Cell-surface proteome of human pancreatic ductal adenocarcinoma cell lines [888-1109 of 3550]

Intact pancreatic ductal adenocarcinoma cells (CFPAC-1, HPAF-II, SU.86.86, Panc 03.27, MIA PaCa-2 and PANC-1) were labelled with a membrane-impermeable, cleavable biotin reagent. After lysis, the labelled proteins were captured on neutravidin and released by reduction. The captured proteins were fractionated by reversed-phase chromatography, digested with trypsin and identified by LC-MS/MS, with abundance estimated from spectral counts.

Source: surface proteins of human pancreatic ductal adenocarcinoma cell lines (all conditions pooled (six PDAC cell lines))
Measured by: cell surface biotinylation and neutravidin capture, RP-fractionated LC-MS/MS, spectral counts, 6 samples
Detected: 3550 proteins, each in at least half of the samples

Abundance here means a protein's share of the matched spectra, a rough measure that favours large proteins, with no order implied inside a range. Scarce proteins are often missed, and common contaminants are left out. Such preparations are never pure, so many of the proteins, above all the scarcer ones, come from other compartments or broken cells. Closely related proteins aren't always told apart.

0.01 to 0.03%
AACS (Acetoacetyl-CoA synthetase) [Q86V21]: known location: cytoplasm and cytosol; ABCC1 (Multidrug resistance-associated protein 1) [P33527]: known location: cell membrane and basolateral cell membrane; ABCE1 (ATP-binding cassette sub-family E member 1) [P61221]: known location: cytoplasm and mitochondrion; ACE (Angiotensin-converting enzyme) [P12821]: known location: cell membrane and cytoplasm; ADAM15 (Disintegrin and metalloproteinase domain-containing protein 15) [Q13444]: known location: endomembrane system and cell junction; ADGRF1 (Adhesion G-protein coupled receptor F1) [Q5T601]: known location: cell membrane and secreted; ADNP (Activity-dependent neuroprotector homeobox protein) [Q9H2P0]: known location: nucleus and chromosome; AIMP2 (Aminoacyl tRNA synthase complex-interacting multifunctional protein 2) [Q13155]: known location: cytoplasm and cytosol; AKAP12 (A-kinase anchor protein 12) [Q02952]: known location: cytoplasm and cell cortex; ALDH3A2 (Aldehyde dehydrogenase family 3 member A2) [P51648]: known location: microsome membrane and endoplasmic reticulum; ANXA7 (Annexin A7) [P20073]; AP2A1 (AP-2 complex subunit alpha-1) [O95782]: known location: cell membrane and membrane; API5 (Apoptosis inhibitor 5) [Q9BZZ5]: known location: nucleus and cytoplasm; ARF5 (ADP-ribosylation factor 5) [P84085]: known location: Golgi and cytoplasm; ATP13A1 (Endoplasmic reticulum transmembrane helix translocase) [Q9HD20]: known location: endoplasmic reticulum; ATXN10 (Ataxin-10) [Q9UBB4]: known location: cytoplasm and perinuclear region; BAIAP2L1 (BAR/IMD domain-containing adapter protein 2-like 1) [Q9UHR4]: known location: cytoplasm and cytoskeleton; BTF3L4 (Transcription factor BTF3 homolog 4) [Q96K17]; BTN2A1 (Butyrophilin subfamily 2 member A1) [Q7KYR7]: known location: membrane; BZW1 (eIF5-mimic protein 2) [Q7L1Q6]; CACNA2D1 (Voltage-dependent calcium channel subunit alpha-2/delta-1) [P54289]: known location: membrane and cell membrane; CANX (Isoform of P27824, Calnexin) [D6RB85]; CAPRIN1 (Caprin-1) [Q14444]: known location: cytoplasm and cytoplasmic ribonucleoprotein granule; CAPZA2 (F-actin-capping protein subunit alpha-2) [P47755].
CBX1 (Chromobox protein homolog 1) [P83916]: known location: nucleus; CCDC124 (Coiled-coil domain-containing protein 124) [Q96CT7]: known location: cytoplasm and cytoskeleton; CD9 (CD9 antigen) [P21926]: known location: cell membrane and membrane; CD99L2 (CD99 antigen-like protein 2) [Q8TCZ2]: known location: cell membrane and cell junction; CERS2 (Ceramide synthase 2) [Q96G23]: known location: endoplasmic reticulum; CLCC1 (Chloride channel CLIC-like protein 1) [Q96S66]: known location: endoplasmic reticulum; CMPK1 (UMP-CMP kinase) [P30085]: known location: nucleus and cytoplasm; CNBP (CCHC-type zinc finger nucleic acid binding protein) [P62633]: known location: nucleus and cytoplasm; COL18A1 (Collagen alpha-1(XVIII) chain) [P39060]: known location: secreted and extracellular space; COPE (Coatomer subunit epsilon) [O14579]: known location: cytoplasm and Golgi; COX5B (Cytochrome c oxidase subunit 5B, mitochondrial) [P10606]: known location: mitochondrion; COX6C (Cytochrome c oxidase subunit 6C) [P09669]: known location: mitochondrion; CPM (Carboxypeptidase M) [P14384]: known location: cell membrane; CRYZ (Quinone oxidoreductase) [Q08257]: known location: cytoplasm; CSE1L (Exportin-2) [P55060]: known location: cytoplasm and nucleus; CST3 (Cystatin-C) [P01034]: known location: secreted; CSTB (Cystatin-B) [P04080]: known location: cytoplasm and nucleus; CYFIP1 (Cytoplasmic FMR1-interacting protein 1) [Q7L576]: known location: cytoplasm and perinuclear region; DCTN1 (Dynactin subunit 1) [Q14203]: known location: cytoplasm and cytoskeleton; DDX17 (Probable ATP-dependent RNA helicase DDX17) [Q92841]: known location: nucleus and nucleolus; DIABLO (Diablo IAP-binding mitochondrial protein) [Q9NR28]: known location: mitochondrion and cytoplasm; DNAJB1 (DnaJ homolog subfamily B member 1) [P25685]: known location: cytoplasm and nucleus; DNAJC8 (DnaJ homolog subfamily C member 8) [O75937]: known location: nucleus; DUT (Deoxyuridine 5'-triphosphate nucleotidohydrolase, mitochondrial) [P33316]: known location: nucleus and mitochondrion.
DYNC1LI2 (Cytoplasmic dynein 1 light intermediate chain 2) [O43237]: known location: cytoplasm and cytoskeleton; ECI1 (Enoyl-CoA delta isomerase 1, mitochondrial) [P42126]: known location: mitochondrion; EDIL3 (EGF-like repeat and discoidin I-like domain-containing protein 3) [O43854]: known location: secreted; EHD4 (EH domain-containing protein 4) [Q9H223]: known location: early endosome membrane and recycling endosome membrane; EIF2AK2 (Interferon-induced, double-stranded RNA-activated protein kinase) [P19525]: known location: cytoplasm and nucleus; EIF3F (Eukaryotic translation initiation factor 3 subunit F) [O00303]: known location: cytoplasm; EIF4A2 (Eukaryotic initiation factor 4A-II) [Q14240]; EIF5 (Eukaryotic translation initiation factor 5) [P55010]: known location: cytoplasm; EIF6 (Eukaryotic translation initiation factor 6) [P56537]: known location: cytoplasm and nucleus; EMB (Embigin) [Q6PCB8]: known location: cell membrane and synapse; EPB41L1 (Band 4.1-like protein 1) [Q9H4G0]: known location: cytoplasm and cytoskeleton; EPB41L2 (Band 4.1-like protein 2) [O43491]: known location: cytoplasm and cytoskeleton; EPHA1 (Ephrin type-A receptor 1) [P21709]: known location: cell membrane; FAF2 (FAS-associated factor 2) [Q96CS3]: known location: cytoplasm and lipid droplet; FAM162A (Protein FAM162A) [Q96A26]: known location: mitochondrion; FAM98B (Protein FAM98B) [Q52LJ0]: known location: nucleus and cytoplasm; FDFT1 (Squalene synthase) [P37268]: known location: endoplasmic reticulum; FMC1 (Protein FMC1 homolog) [Q96HJ9]: known location: mitochondrion; FST (Follistatin) [P19883]: known location: secreted and nucleus; G3BP2 (Ras GTPase-activating protein-binding protein 2) [Q9UN86]: known location: cytoplasm and stress granule; GAA (Lysosomal alpha-glucosidase) [P10253]: known location: lysosome; GADD45GIP1 (Large ribosomal subunit protein mL64) [Q8TAE8]: known location: mitochondrion and nucleus; GATD3 (Glutamine amidotransferase-like class 1 domain-containing protein 3, mitochondrial) [P0DPI2]: known location: mitochondrion; GLRX3 (Glutaredoxin-3) [O76003]: known location: cytoplasm and cytosol.
GNAI3 (Guanine nucleotide-binding protein G(i) subunit alpha-3) [P08754]: known location: cytoplasm and cell membrane; GOT1 (Aspartate aminotransferase, cytoplasmic) [P17174]: known location: cytoplasm; GPC1 (Glypican-1) [P35052]: known location: cell membrane and endosome; GPKOW (G-patch domain and KOW motifs-containing protein) [Q92917]: known location: nucleus; GRB2 (Growth factor receptor-bound protein 2) [P62993]: known location: nucleus and cytoplasm; GSPT1 (Eukaryotic peptide chain release factor GTP-binding subunit ERF3A) [P15170]; GSTM3 (Glutathione S-transferase Mu 3) [P21266]: known location: cytoplasm; H1-2 (Histone H1.2) [P16403]: known location: nucleus and chromosome; HCFC1 (Host cell factor 1) [P51610]: known location: cytoplasm and nucleus; HDGFL2 (Hepatoma-derived growth factor-related protein 2) [Q7Z4V5]: known location: nucleus and cytoplasm; HDHD5 (Haloacid dehalogenase-like hydrolase domain-containing 5) [Q9BXW7]; HDLBP (Isoform of Q00341, High density lipoprotein binding protein (Vigilin), isoform CRA_a) [A0A024R4E5]; HEXA (Beta-hexosaminidase subunit alpha) [P06865]: known location: lysosome; HIBADH (3-hydroxyisobutyrate dehydrogenase, mitochondrial) [P31937]: known location: mitochondrion; HMGCS1 (Hydroxymethylglutaryl-CoA synthase, cytoplasmic) [Q01581]: known location: cytoplasm; HMOX2 (Heme oxygenase 2) [P30519]: known location: microsome membrane and endoplasmic reticulum; HOXB3 (Isoform of P14651, Homeobox protein Hox-B3) [F8VXG0]; HP1BP3 (Heterochromatin protein 1-binding protein 3) [Q5SSJ5]: known location: nucleus and chromosome; HSDL2 (Hydroxysteroid dehydrogenase-like protein 2) [Q6YN16]: known location: peroxisome and mitochondrion; IDH3G (Isocitrate dehydrogenase [NAD] subunit gamma, mitochondrial) [P51553]: known location: mitochondrion; IFNGR1 (Interferon gamma receptor 1) [P15260]: known location: cell membrane; IGF2BP3 (Insulin-like growth factor 2 mRNA-binding protein 3) [O00425]: known location: nucleus and cytoplasm; IPO9 (Importin-9) [Q96P70]: known location: cytoplasm and nucleus; ISG20 (Interferon-stimulated gene 20 kDa protein) [Q96AZ6]: known location: nucleus and nucleolus.
KHDRBS1 (KH domain-containing, RNA-binding, signal transduction-associated protein 1) [Q07666]: known location: nucleus and cytoplasm; KLK10 (Kallikrein-10) [O43240]: known location: secreted; KPNA2 (Importin subunit alpha-1) [P52292]: known location: cytoplasm and nucleus; LANCL2 (LanC-like protein 2) [Q9NS86]: known location: nucleus and cytoplasm; LBR (Delta(14)-sterol reductase LBR) [Q14739]: known location: nucleus and endoplasmic reticulum; LMO7 (LIM domain only protein 7) [Q8WWI1]; LRRC47 (Leucine-rich repeat-containing protein 47) [Q8N1G4]; LTBR (Tumor necrosis factor receptor superfamily member 3) [P36941]: known location: membrane; MARK2 (Serine/threonine-protein kinase MARK2) [Q7KZI7]: known location: cell membrane and cytoplasm; MAT2A (S-adenosylmethionine synthase isoform type-2) [P31153]; MBOAT7 (Membrane-bound acylglycerophosphatidylinositol O-acyltransferase MBOAT7) [Q96N66]: known location: endoplasmic reticulum; MCM2 (DNA replication licensing factor MCM2) [P49736]: known location: nucleus and chromosome; MISP (Mitotic interactor and substrate of PLK1) [Q8IVT2]: known location: cell junction and focal adhesion; MPZL2 (Myelin protein zero-like protein 2) [O60487]: known location: membrane; MRPL16 (Large ribosomal subunit protein uL16m) [Q9NX20]: known location: mitochondrion; MRPL17 (Large ribosomal subunit protein bL17m) [Q9NRX2]: known location: mitochondrion; MRPL46 (Large ribosomal subunit protein mL46) [Q9H2W6]: known location: mitochondrion; MRPL58 (Large ribosomal subunit protein mL62) [Q14197]: known location: mitochondrion; NANS (N-acetylneuraminate-9-phosphate synthase) [Q9NR45]; NDUFA5 (NADH dehydrogenase [ubiquinone] 1 alpha subcomplex subunit 5) [Q16718]: known location: mitochondrion; NMES1 (Normal mucosa of esophagus-specific gene 1 protein) [Q9C002]: known location: nucleus; NOMO1 (BOS complex subunit NOMO1) [Q15155]: known location: endoplasmic reticulum; NOP56 (Nucleolar protein 56) [O00567]: known location: nucleus and nucleolus; NOSIP (Nitric oxide synthase-interacting protein) [Q9Y314]: known location: cytoplasm and nucleus.
NPLOC4 (Nuclear protein localization protein 4 homolog) [Q8TAT6]: known location: cytoplasm and cytosol; NRDC (Nardilysin) [O43847]: known location: mitochondrion and cell projection; NSUN5 (28S rRNA (cytosine-C(5))-methyltransferase) [Q96P11]: known location: nucleus and nucleolus; NUCB1 (Nucleobindin-1) [Q02818]: known location: Golgi and cytoplasm; NUMB (Protein numb homolog) [P49757]: known location: cell membrane and endosome membrane; OAT (Ornithine aminotransferase, mitochondrial) [P04181]: known location: mitochondrion; OSBP (Oxysterol-binding protein 1) [P22059]: known location: cytoplasm and cytosol; OTUB1 (Ubiquitin thioesterase OTUB1) [Q96FW1]: known location: cytoplasm; PABPC4 (Polyadenylate-binding protein 4) [Q13310]: known location: cytoplasm; PAK2 (Serine/threonine-protein kinase PAK 2) [Q13177]: known location: cytoplasm and nucleus; PDCD6IP (Programmed cell death 6-interacting protein) [Q8WUM4]: known location: cytoplasm and cytosol; PDS5A (Sister chromatid cohesion protein PDS5 homolog A) [Q29RF7]: known location: nucleus; PFAS (Phosphoribosylformylglycinamidine synthase) [O15067]: known location: cytoplasm; PHB1 (Prohibitin 1) [P35232]: known location: mitochondrion and nucleus; PLCB3 (1-phosphatidylinositol 4,5-bisphosphate phosphodiesterase beta-3) [Q01970]: known location: cytoplasm and membrane; PLTP (Phospholipid transfer protein) [P55058]: known location: secreted and nucleus; PON2 (Serum paraoxonase/arylesterase 2) [Q15165]: known location: membrane; PPP2R5D (Serine/threonine-protein phosphatase 2A 56 kDa regulatory subunit delta isoform) [Q14738]: known location: cytoplasm and nucleus; PRMT5 (Protein arginine N-methyltransferase 5) [O14744]: known location: cytoplasm and nucleus; PROM1 (Prominin-1) [O43490]: known location: apical cell membrane and cell projection; PRPF3 (U4/U6 small nuclear ribonucleoprotein Prp3) [O43395]: known location: nucleus; PRRC2C (Protein PRRC2C) [Q9Y520]: known location: cytoplasm and stress granule; PSIP1 (PC4 and SFRS1-interacting protein) [O75475]: known location: nucleus; PSMA1 (Proteasome subunit alpha type-1) [P25786]: known location: cytoplasm and nucleus.
PSMC4 (26S proteasome regulatory subunit 6B) [P43686]: known location: cytoplasm and nucleus; PSMC6 (26S proteasome regulatory subunit 10B) [P62333]: known location: cytoplasm and nucleus; PSMD11 (26S proteasome non-ATPase regulatory subunit 11) [O00231]: known location: nucleus and cytoplasm; PSMD6 (26S proteasome non-ATPase regulatory subunit 6) [Q15008]; PSMD9 (26S proteasome non-ATPase regulatory subunit 9) [O00233]; PTPRS (Receptor-type tyrosine-protein phosphatase S) [Q13332]: known location: cell membrane and cell projection; RAB10 (Ras-related protein Rab-10) [P61026]: known location: cytoplasmic vesicle membrane and Golgi; RAB11A (Ras-related protein Rab-11A) [P62491]: known location: cell membrane and endosome membrane; RAB11B (Ras-related protein Rab-11B) [Q15907]: known location: recycling endosome membrane and cytoplasmic vesicle; RCN2 (Reticulocalbin-2) [Q14257]: known location: endoplasmic reticulum; RECQL (ATP-dependent DNA helicase Q1) [P46063]: known location: nucleus; REEP5 (Receptor expression-enhancing protein 5) [Q00765]: known location: endoplasmic reticulum and sarcoplasmic reticulum membrane; RER1 (Protein RER1) [O15258]: known location: Golgi; RHOC (Rho-related GTP-binding protein RhoC) [P08134]: known location: cell membrane and cleavage furrow; RPL10A (Large ribosomal subunit protein uL1) [P62906]: known location: cytoplasm; RPL14 (Large ribosomal subunit protein eL14) [P50914]: known location: cytoplasm; RPL18 (Large ribosomal subunit protein eL18) [Q07020]: known location: cytoplasm and cytosol; RPLP1 (Large ribosomal subunit protein P1) [P05386]; RPS2 (Small ribosomal subunit protein uS5) [P15880]: known location: cytoplasm and nucleus; RPS27A (Ubiquitin-ribosomal protein eS31 fusion protein) [P62979]: known location: cytoplasm and nucleus; RUVBL1 (RuvB-like 1) [Q9Y265]: known location: nucleus and nucleoplasm; S100A16 (Protein S100-A16) [Q96FQ6]: known location: nucleus and nucleolus; S100A4 (Protein S100-A4) [P26447]: known location: secreted and nucleus; SARNP (SAP domain-containing ribonucleoprotein) [P82979]: known location: nucleus.
SCFD1 (Sec1 family domain-containing protein 1) [Q8WVM8]: known location: cytoplasm and endoplasmic reticulum; SDF4 (45 kDa calcium-binding protein) [Q9BRK5]: known location: Golgi and cytoplasm; SEC13 (Protein SEC13 homolog) [P55735]: known location: cytoplasmic vesicle and copii-coated vesicle membrane; SEC24B (Protein transport protein Sec24B) [O95487]: known location: cytoplasmic vesicle and copii-coated vesicle membrane; SEC31A (Protein transport protein Sec31A) [O94979]: known location: cytoplasm and cytoplasmic vesicle; SEMA4D (Semaphorin-4D) [Q92854]: known location: cell membrane; SERPINA3 (Alpha-1-antichymotrypsin) [P01011]: known location: secreted; SERPINE1 (Plasminogen activator inhibitor 1) [P05121]: known location: secreted; SF3B4 (Splicing factor 3B subunit 4) [Q15427]: known location: nucleus; SFN (14-3-3 protein sigma) [P31947]: known location: cytoplasm and nucleus; SH3KBP1 (SH3 domain-containing kinase-binding protein 1) [Q96B97]: known location: cytoplasm and cytoskeleton; SLC25A6 (ADP/ATP translocase 3) [P12236]: known location: mitochondrion and membrane; SLIRP (SRA stem-loop-interacting RNA-binding protein, mitochondrial) [Q9GZT3]: known location: mitochondrion and nucleus; SLK (STE20-like serine/threonine-protein kinase) [Q9H2G2]: known location: cytoplasm; SNU13 (NHP2-like protein 1) [P55769]: known location: nucleus and nucleolus; SPCS2 (Signal peptidase complex subunit 2) [Q15005]: known location: endoplasmic reticulum; SPINT2 (Kunitz-type protease inhibitor 2) [O43291]: known location: cell membrane and cytoplasm; SRRM2 (Serine/arginine repetitive matrix protein 2) [Q9UQ35]: known location: nucleus; SRSF1 (Serine/arginine-rich splicing factor 1) [Q07955]: known location: cytoplasm and nucleus; STEAP3 (Metalloreductase STEAP3) [Q658P3]: known location: endosome membrane; STX7 (Syntaxin-7) [O15400]: known location: early endosome membrane; SUCLA2 (Succinate--CoA ligase [ADP-forming] subunit beta, mitochondrial) [Q9P2R7]: known location: mitochondrion; SUSD2 (Sushi domain-containing protein 2) [Q9UGT4]: known location: cell membrane; TAGLN2 (Transgelin-2) [P37802].
THBD (Thrombomodulin) [P07204]: known location: membrane; THYN1 (Thymocyte nuclear protein 1) [Q9P016]: known location: nucleus; TIAL1 (Nucleolysin TIAR) [Q01085]: known location: nucleus and cytoplasm; TIMM50 (Mitochondrial import inner membrane translocase subunit TIM50) [Q3ZCQ8]: known location: mitochondrion and nucleus; TIMP2 (Metalloproteinase inhibitor 2) [P16035]: known location: secreted; TKFC (Triokinase/FMN cyclase) [Q3LXA3]; TM9SF4 (Transmembrane 9 superfamily member 4) [Q92544]: known location: membrane and Golgi; TMED2 (Transmembrane emp24 domain-containing protein 2) [Q15363]: known location: cytoplasmic vesicle membrane and cytoplasmic vesicle; TMPRSS4 (Transmembrane protease serine 4) [Q9NRS4]: known location: cell membrane and secreted; TNPO3 (Transportin-3) [Q9Y5L0]: known location: nucleus and cytoplasm; TOMM22 (Mitochondrial import receptor subunit TOM22 homolog) [Q9NS69]: known location: mitochondrion; TPM4 (Tropomyosin alpha-4 chain) [P67936]: known location: cytoplasm and cytoskeleton; TSFM (Elongation factor Ts, mitochondrial) [P43897]: known location: mitochondrion; TSPO (Translocator protein) [P30536]: known location: mitochondrion; TTLL12 (Tubulin--tyrosine ligase-like protein 12) [Q14166]: known location: cytoplasm and midbody; UBE2I (SUMO-conjugating enzyme UBC9) [P63279]: known location: nucleus and cytoplasm; UBE2L3 (Ubiquitin-conjugating enzyme E2 L3) [P68036]: known location: nucleus and cytoplasm; UBE2L6 (Ubiquitin/ISG15-conjugating enzyme E2 L6) [O14933]; UGT1A10 (UDP-glucuronosyltransferase 1A10) [Q9HAW8]: known location: endoplasmic reticulum; UMPS (Uridine 5'-monophosphate synthase) [P11172]; USO1 (General vesicular transport factor p115) [O60763]: known location: cytoplasm and cytosol; UTP14A (U3 small nucleolar RNA-associated protein 14 homolog A) [Q9BVJ6]: known location: nucleus and nucleolus; VAPB (Vesicle-associated membrane protein-associated protein B/C) [O95292]: known location: endoplasmic reticulum; VASN (Vasorin) [Q6EMK4]: known location: membrane and secreted.
VASP (Vasodilator-stimulated phosphoprotein) [P50552]: known location: cytoplasm and cytoskeleton; WASL (Actin nucleation-promoting factor WASL) [O00401]: known location: cytoplasm and cytoskeleton; WBP11 (WW domain-binding protein 11) [Q9Y2W2]: known location: nucleus and cytoplasm; XPO5 (Exportin-5) [Q9HAV4]: known location: nucleus and cytoplasm; YARS1 (Tyrosine--tRNA ligase, cytoplasmic) [P54577]: known location: cytoplasm and nucleus; ZNF185 (Zinc finger protein 185) [O15231]: known location: cytoplasm and cytoskeleton.